# Mytilus galloprovincialis MGAL_10B058989 (Vinculin)

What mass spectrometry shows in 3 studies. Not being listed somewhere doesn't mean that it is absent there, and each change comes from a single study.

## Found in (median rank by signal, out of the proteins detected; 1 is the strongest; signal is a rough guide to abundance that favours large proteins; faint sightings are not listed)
hemocytes  rank 10 of 1100 (1 study)
gill  rank 130 of 3600 (1 study)
oocytes  rank 1800 of 2700 (1 study)